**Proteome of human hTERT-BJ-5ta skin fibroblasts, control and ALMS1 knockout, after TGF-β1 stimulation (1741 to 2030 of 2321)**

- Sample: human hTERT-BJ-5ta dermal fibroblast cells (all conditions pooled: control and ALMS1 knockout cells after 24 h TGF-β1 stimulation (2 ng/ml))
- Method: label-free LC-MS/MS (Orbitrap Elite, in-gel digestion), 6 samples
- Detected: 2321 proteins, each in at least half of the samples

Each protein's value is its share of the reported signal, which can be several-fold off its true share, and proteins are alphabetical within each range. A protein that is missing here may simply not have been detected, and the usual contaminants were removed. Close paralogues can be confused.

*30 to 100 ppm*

| id | description |
| --- | --- |
| A0A140GPP7 | Prolyl endopeptidase FAP |
| A0A140VJS0 | Serine/threonine-protein phosphatase |
| A0A1U9X7R2 | Guanine nucleotide-binding protein-like 1 |
| A0A1U9X819 | Small ribosomal subunit protein mS40 |
| A8K333 | cDNA FLJ75639, highly similar to Homo sapiens stromal membrane-associated protein 1, mRNA |
| A8K3Z5 | Nucleoporin NUP53 |
| A8K646 | cDNA FLJ75699, highly similar to Homo sapiens osteoclast stimulating factor 1 (OSTF1), mRNA |
| A8K6I4 | cDNA FLJ76877, highly similar to Homo sapiens superkiller viralicidic activity 2-like 2 (SKIV2L2), mRNA |
| A8K6K2 | cDNA FLJ75877, highly similar to Homo sapiens 5'-nucleotidase, cytosolic II (NT5C2), mRNA |
| A8K8X0 | cDNA FLJ75187, highly similar to Homo sapiens nap1 P120 |
| A8K946 | mRNA cap guanine-N7 methyltransferase |
| A8K9A5 | cDNA FLJ78114, highly similar to Homo sapiens thymidylate synthetase, mRNA |
| A8K9T8 | cDNA FLJ76106, highly similar to Homo sapiens neurolysin (metallopeptidase M3 family) (NLN), mRNA |
| A8K9U0 | cDNA FLJ78260, highly similar to Homo sapiens RNA binding motif protein 4, mRNA |
| A8KAL2 | cDNA FLJ76981, highly similar to Homo sapiens golgi autoantigen, golgin subfamily a, 5 (GOLGA5), mRNA |
| AAK1 | AP2-associated protein kinase 1 |
| ABHD12 | Lysophosphatidylserine lipase ABHD12 |
| ACAD11 | Acyl-CoA dehydrogenase family member 11 |
| ACT | Actin-like protein |
| AGFG1 | ArfGAP with FG repeats 1 isoform 2 |
| AK1 | Adenylate kinase isoenzyme 1 |
| ALDH16A1 | Aldehyde dehydrogenase family 16 member A1 |
| ALDH4A1 | Delta-1-pyrroline-5-carboxylate dehydrogenase, mitochondrial |
| ANKFY1 | Rabankyrin-5 |
| ANKLE2 | Ankyrin repeat and LEM domain-containing protein 2 |
| AP3D1 | AP-3 complex subunit delta-1 |
| APOO | MICOS complex subunit MIC26 |
| APOOL | MICOS complex subunit |
| ARHGEF1 | Rho guanine nucleotide exchange factor 1 |
| ARHGEF40 | ARHGEF40 |
| ASNS | Asparagine synthetase [glutamine-hydrolyzing] |
| ATL2 | Atlastin-2 |
| ATP13A1 | Cation-transporting ATPase |
| ATP6V1C1 | V-type proton ATPase subunit C 1 |
| ATXN10 | Ataxin-10 |
| B2R6D4 | Phosphomannomutase |
| B2R6J3 | cDNA, FLJ92974, highly similar to Homo sapiens methylmalonic aciduria (cobalamin deficiency) type B(MMAB), mRNA |
| B2R7D2 | cDNA, FLJ93389, highly similar to Homo sapiens multiple inositol polyphosphate histidine phosphatase, 1 (MINPP1), mRNA |
| B2RCM3 | cDNA, FLJ96158, highly similar to Homo sapiens calpain 2, (m/II) large subunit (CAPN2), mRNA |
| B3KMR5 | cDNA FLJ12434 fis, clone NT2RM1000037, highly similar to Homo sapiens KIAA0690 protein |
| B3KRK1 | cDNA FLJ34442 fis, clone HLUNG2001507, highly similar to Amphoterin-induced protein 2 |
| B3KY63 | cDNA FLJ16830 fis, clone UTERU3022536, highly similar to Chromodomain helicase-DNA-binding protein 4 |
| B4DEF8 | cDNA FLJ61100, highly similar to 39S ribosomal protein L45, mitochondrial |
| B4DJV9 | cDNA FLJ60607, highly similar to Acyl-protein thioesterase 1 |
| B4DKQ5 | cDNA FLJ54710, highly similar to Target of Myb protein 1 |
| B4DLN1 | cDNA FLJ60124, highly similar to Mitochondrial dicarboxylate carrier |
| B4DT57 | cDNA FLJ61383, highly similar to Serine/threonine-protein kinase 24 |
| B4E0B1 | cDNA FLJ52100 |
| B7Z7F0 | cDNA FLJ56420, highly similar to Aspartyl aminopeptidase |
| C13orf1 | Chromosome 13 open reading frame 1, isoform CRA_a |
| C1orf24 | Chromosome 1 open reading frame 24, isoform CRA_a |
| CASP3 | Caspase-3 |
| CBX1 | Chromobox protein homolog 1 |
| CCNK | Cyclin-K |
| CDK11B | Cyclin-dependent kinase 11B |
| CDK2 | Cyclin-dependent kinase 2, isoform CRA_c |
| CDK6 | Cyclin-dependent kinase 6 |
| CDK9 | Cyclin-dependent kinase 9 |
| CDKN2AIP | CDKN2A-interacting protein |
| CELF1 | CUG triplet repeat, RNA binding protein 1, isoform CRA_c |
| CLASP1 | CLIP-associating protein 1 |
| CLPX | ClpX caseinolytic peptidase X homolog (E. coli), isoform CRA_a |
| CNOT1 | CCR4-NOT transcription complex subunit 1 |
| COG5 | Conserved oligomeric Golgi complex subunit 5 |
| COL5A1 | Collagen, type V, alpha 1, isoform CRA_a |
| COL7A1 | Collagen alpha-1(VII) chain |
| COMMD9 | COMM domain-containing protein 9 |
| COPG2 | Coatomer subunit gamma-2 |
| CPT2 | Carnitine O-palmitoyltransferase 2, mitochondrial |
| CSTF3 | Cleavage stimulation factor subunit 3 |
| CTNNBL1 | Beta-catenin-like protein 1 |
| CUX1 | Protein CASP |
| CYB5R1 | NADH-cytochrome b5 reductase 1 |
| DARS2 | Aspartyl-tRNA synthetase 2 (Mitochondrial), isoform CRA_b |
| DBT | Lipoamide acyltransferase component of branched-chain alpha-keto acid dehydrogenase complex, mitochondrial |
| DCPS | m7GpppX diphosphatase |
| DCUN1D1 | DCN1-like protein 1 |
| DDAH2 | Putative hydrolase DDAH2 |
| DDX39A | ATP-dependent RNA helicase DDX39A |
| DFNA5 | Deafness, autosomal dominant 5, isoform CRA_a |
| DGKA | Diacylglycerol kinase |
| DHCR24 | Delta(24)-sterol reductase |
| DHCR7 | 7-dehydrocholesterol reductase isoform 1 |
| DHX30 | ATP-dependent RNA helicase DHX30 |
| DIDO1 | Death-inducer obliterator 1 |
| DKFZp686E1893 | Uncharacterized protein DKFZp686E1893 |
| DNAJC11 | DnaJ homolog subfamily C member 11 |
| DNAJC7 | DnaJ homolog subfamily C member 7 |
| DNASE1L1 | Deoxyribonuclease-1-like 1 |
| DNASE2 | Deoxyribonuclease II, lysosomal, isoform CRA_a |
| DNMBP | DNMBP |
| DNMT1 | DNA (cytosine-5)-methyltransferase |
| DOCK7 | Dedicator of cytokinesis protein 7 |
| DYNLT1 | Dynein light chain Tctex-type 1 |
| EFL1 | Elongation factor-like GTPase 1 |
| EIF2B1 | Translation initiation factor eIF2B subunit alpha |
| EIF2B2 | Translation initiation factor eIF2B subunit beta |
| EIF2B5 | Translation initiation factor eIF2B subunit epsilon |
| ELAC2 | ElaC homolog 2 (E. coli), isoform CRA_b |
| ELOB | Elongin-B |
| EMC1 | ER membrane protein complex subunit 1 |
| EMC4 | ER membrane protein complex subunit 4 |
| ENO2 | ENO2 protein |
| EOGT | EGF domain-specific O-linked N-acetylglucosamine transferase |
| ERC1 | ELKS/Rab6-interacting/CAST family member 1 |
| EXOC4 | Exocyst complex component 4 |
| FADD | FAS-associated death domain protein |
| FAM114A2 | Protein FAM114A2 |
| FNTA | Farnesyltransferase, CAAX box, alpha, isoform CRA_a |
| FOXP1 | Forkhead box protein P1 |
| FTO | Alpha-ketoglutarate-dependent dioxygenase FTO |
| GALK1 | Galactokinase |
| GALNS | Galactosamine (N-acetyl)-6-sulfatase |
| GALNT5 | Polypeptide N-acetylgalactosaminyltransferase 5 |
| GAPVD1 | GTPase activating protein and VPS9 domains 1, isoform CRA_d |
| GIGYF2 | GRB10-interacting GYF protein 2 |
| GNL3 | Guanine nucleotide-binding protein-like 3 |
| GNPNAT1 | Glucosamine 6-phosphate N-acetyltransferase |
| GRAMD2B | GRAM domain-containing protein 2B |
| GRB2 | Growth factor receptor-bound protein 2, isoform CRA_a |
| hCG_2002731 | Protein pelota homolog |
| HEL164 | Epididymis luminal protein 164 |
| HINT1 | Adenosine 5'-monophosphoramidase HINT1 |
| HPCA | Neuron-specific calcium-binding protein hippocalcin |
| HSD17B2 | 17-beta-hydroxysteroid dehydrogenase type 2 |
| HSPA14 | Heat shock 70 kDa protein 14 |
| HUWE1 | HECT, UBA and WWE domain containing 1, isoform CRA_b |
| IFIT1 | Antiviral innate immune response effector IFIT1 |
| IFIT5 | Interferon-induced protein with tetratricopeptide repeats 5 |
| INPPL1 | Phosphatidylinositol 3,4,5-trisphosphate 5-phosphatase 2 |
| INTS3 | Integrator complex subunit 3 |
| IPO11 | Importin-11 |
| IRF2BPL | Probable E3 ubiquitin-protein ligase IRF2BPL |
| ISOC2 | Isochorismatase domain-containing protein 2 |
| IVD | Isovalery CoA dehydrogenase |
| KDELR2 | ER lumen protein-retaining receptor 2 |
| KDM1A | Lysine-specific histone demethylase 1A |
| KIF1BP | KIF1-binding protein |
| KYAT3 | Kynurenine--oxoglutarate transaminase 3 |
| LANCL1 | LanC lantibiotic synthetase component C-like 1 (Bacterial), isoform CRA_b |
| LARP7 | La-related protein 7 |
| LEMD3 | Inner nuclear membrane protein Man1 |
| LMCD1 | LIM and cysteine-rich domains protein 1 |
| LRP10 | Low-density lipoprotein receptor-related protein 10 |
| LRRC40 | Leucine-rich repeat-containing protein 40 |
| LUC7L3 | Cisplatin resistance-associated overexpressed protein, isoform CRA_b |
| LUZP1 | Leucine zipper protein 1, isoform CRA_a |
| LYAR | Cell growth-regulating nucleolar protein |
| MACROD1 | ADP-ribose glycohydrolase MACROD1 |
| MAP1A | Microtubule-associated protein 1A |
| MAP1B | Microtubule-associated protein 1B, isoform CRA_b |
| MAP7D1 | MAP7 domain-containing protein 1 |
| MAPK14 | Mitogen-activated protein kinase |
| MBNL1 | Muscleblind-like protein 1 |
| MCMBP | Mini-chromosome maintenance complex-binding protein |
| MCTS1 | Malignant T-cell-amplified sequence 1 |
| MIA3 | Transport and Golgi organization protein 1 homolog |
| MICU2 | Calcium uptake protein 2, mitochondrial |
| MMP1 | Interstitial collagenase |
| MMP2 | Matrix metallopeptidase 2 (Gelatinase A, 72kDa gelatinase, 72kDa type IV collagenase), isoform CRA_a |
| MOB4 | MOB-like protein phocein |
| MRPL1 | Large ribosomal subunit protein uL1m |
| MRPS23 | Small ribosomal subunit protein mS23 |
| MRPS27 | Small ribosomal subunit protein mS27 |
| MRPS9 | Small ribosomal subunit protein uS9m |
| MSH6 | DNA mismatch repair protein Msh6 |
| MTHFD2 | Bifunctional methylenetetrahydrofolate dehydrogenase/cyclohydrolase, mitochondrial |
| MYG1 | MYG1 exonuclease |
| NAGLU | Alpha-N-acetylglucosaminidase |
| NCAPG | Condensin complex subunit 3 |
| NDUFA4 | Cytochrome c oxidase subunit NDUFA4 |
| NDUFA5 | NADH dehydrogenase (Ubiquinone) 1 alpha subcomplex, 5, 13kDa, isoform CRA_b |
| NECAP2 | Adaptin ear-binding coat-associated protein 2 |
| NEDD1 | Protein NEDD1 |
| NEDD4 | E3 ubiquitin-protein ligase NEDD4 |
| NFIC | Nuclear factor 1 C-type |
| NIPSNAP2 | Protein NipSnap homolog 2 |
| NOTCH2 | Neurogenic locus notch homolog protein 2 |
| NRDC | Nardilysin (N-arginine dibasic convertase), isoform CRA_d |
| NT5DC1 | 5'-nucleotidase domain-containing protein 1 |
| NT5DC3 | 5'-nucleotidase domain-containing protein 3 |
| NUP205 | Nuclear pore complex protein Nup205 |
| NUP214 | Nucleoporin 214kDa, isoform CRA_b |
| NUP37 | Nucleoporin Nup37 |
| NUP85 | Nuclear pore complex protein Nup85 |
| NUP98 | Nuclear pore complex protein Nup98-Nup96 |
| OAS3 | 2'-5'-oligoadenylate synthetase 3, 100kDa, isoform CRA_a |
| OFD1 | Centriole and centriolar satellite protein OFD1 |
| OGA | Protein O-GlcNAcase |
| OGFOD1 | Prolyl 3-hydroxylase OGFOD1 |
| OPTN | Optineurin isoform 1 |
| OSBPL9 | Oxysterol-binding protein-related protein 9 |
| OXA1L | Oxidase (Cytochrome c) assembly 1-like |
| P4HTM | Transmembrane prolyl 4-hydroxylase |
| PAF1 | Paf1, RNA polymerase II associated factor, homolog (S. cerevisiae), isoform CRA_a |
| PAFAH1B3 | Platelet-activating factor acetylhydrolase IB subunit alpha1 |
| PCDHGB2 | Protocadherin gamma-B2 |
| PCNP | PEST proteolytic signal-containing nuclear protein |
| PCYT2 | Ethanolamine-phosphate cytidylyltransferase |
| PDE12 | 2',5'-phosphodiesterase 12 |
| PDPR | Pyruvate dehydrogenase phosphatase regulatory subunit, mitochondrial |
| PDS5B | Sister chromatid cohesion protein PDS5 homolog B |
| PIP4K2C | Phosphatidylinositol 5-phosphate 4-kinase type-2 gamma |
| PLCB3 | 1-phosphatidylinositol 4,5-bisphosphate phosphodiesterase beta-3 |
| PML | Protein PML |
| PNPT1 | Polyribonucleotide nucleotidyltransferase 1, mitochondrial |
| POGLUT1 | Protein O-glucosyltransferase 1 |
| PPIL4 | Peptidyl-prolyl cis-trans isomerase-like 4 |
| PPM1F | Protein phosphatase 1F |
| PPP2CA | Serine/threonine-protein phosphatase 2A catalytic subunit alpha isoform |
| PPP2R5C | Serine/threonine-protein phosphatase 2A 56 kDa regulatory subunit gamma isoform |
| PPP4R1 | Serine/threonine-protein phosphatase 4 regulatory subunit 1 |
| PPP4R3A | Serine/threonine-protein phosphatase 4 regulatory subunit 3A |
| PPP6R3 | Serine/threonine-protein phosphatase 6 regulatory subunit 3 |
| PRKAA1 | 5'-AMP-activated protein kinase catalytic subunit alpha-1 |
| PRPF8 | Pre-mRNA-processing-splicing factor 8 |
| PRPSAP1 | Phosphoribosyl pyrophosphate synthase-associated protein 1 |
| PRRC2C | Protein PRRC2C |
| PSIP1 | PC4 and SFRS1-interacting protein |
| PSM8 | Proteasome subunit beta type |
| PTCD3 | Small ribosomal subunit protein mS39 |
| QKI | KH domain-containing RNA-binding protein QKI |
| QRICH1 | Glutamine-rich 1 |
| RAB3GAP1 | Rab3 GTPase-activating protein catalytic subunit |
| RAB3GAP2 | Rab3 GTPase-activating protein non-catalytic subunit |
| RAB43 | Ras-related protein Rab-43 |
| RABL3 | Rab-like protein 3 |
| RANBP9 | Ran-binding protein 9 |
| RASA1 | RAS p21 protein activator (GTPase activating protein) 1, isoform CRA_b |
| RBFOX1 | RNA-binding protein fox-1 homolog 1 |
| RBM26 | RNA-binding protein 26 |
| RELA | Transcription factor p65 |
| RFC2 | Replication factor C 2 isoform 1 |
| RFLNB | Refilin-B |
| ROCK1 | Rho-associated protein kinase |
| ROCK2 | Rho-associated protein kinase |
| RUFY1 | RUN and FYVE domain-containing protein 1 |
| S100A4 | Protein S100-A4 |
| SDAD1 | Protein SDA1 homolog |
| SERPINB2 | Plasminogen activator inhibitor 2 |
| SERPINE2 | Glia-derived nexin |
| SH3PXD2A | SH3 and PX domain-containing protein 2A |
| SLC25A13 | Electrogenic aspartate/glutamate antiporter SLC25A13, mitochondrial |
| SLC38A1 | Sodium-coupled neutral amino acid transporter 1 |
| SLC39A14 | Metal cation symporter ZIP14 |
| SLC9A3R2 | SLC9A3R2 protein |
| SMAD4 | Mothers against decapentaplegic homolog |
| SNW1 | SNW domain-containing protein 1 |
| SNX18 | Sorting nexin-18 |
| SPG20 | Spastic paraplegia 20 isoform 1 |
| SRGAP2 | SLIT-ROBO Rho GTPase-activating protein 2 |
| STAG2 | Cohesin subunit SA-2 |
| STK10 | Serine/threonine-protein kinase 10 |
| STK39 | STE20/SPS1-related proline-alanine-rich protein kinase |
| STX18 | Syntaxin-18 |
| STXBP3 | Syntaxin-binding protein 3 |
| TAF15 | TATA-binding protein-associated factor 2N |
| TBCE | Tubulin-specific chaperone E |
| TEX10 | Testis-expressed protein 10 |
| TFAM | Mitochondrial transcription factor A |
| TGM2 | Protein-glutamine gamma-glutamyltransferase 2 |
| TIPRL | TIP41-like protein |
| TJP1 | Tight junction protein 1 (Zona occludens 1), isoform CRA_a |
| TMED3 | Testis tissue sperm-binding protein Li 48e |
| TMED4 | Transmembrane emp24 domain-containing protein 4 |
| TMEM70 | Transmembrane protein 70, mitochondrial |
| TMF1 | TATA element modulatory factor |
| TNRC5 | Trinucleotide repeat containing 5, isoform CRA_c |
| TNS3 | Tensin-3 |
| TOM1L2 | TOM1-like protein 2 |
| TP53I3 | Quinone oxidoreductase PIG3 |
| TRIO | Triple functional domain protein |
| TSNAX | Translin-associated factor X, isoform CRA_c |
| U2SURP | U2 snRNP-associated SURP motif-containing protein |
| UBASH3B | Ubiquitin-associated and SH3 domain-containing protein B |
| UBE2J1 | Ubiquitin-conjugating enzyme E2 J1 |
| UNC45A | Protein unc-45 homolog A |
| USP9X | Ubiquitin carboxyl-terminal hydrolase 9X |
| VAC14 | Protein VAC14 homolog |
| VAMP7 | Vesicle-associated membrane protein 7 |
| VPS4A | Vacuolar protein sorting 4A (Yeast), isoform CRA_c |
| VPS53 | Vacuolar protein sorting-associated protein 53 homolog |
| WASH2P | WAS protein family homolog 2 |
| WASL | Actin nucleation-promoting factor WASL |
| WDFY1 | WD repeat and FYVE domain containing 1, isoform CRA_a |
| WFS1 | Wolfram syndrome 1 isoform 1 |
| XPO7 | Exportin-7 |
| YKT6 | SNARE protein Ykt6, isoform CRA_a |
| YTHDF2 | YTH domain-containing family protein 2 |
| ZC3H7B | Zinc finger CCCH domain-containing protein 7B |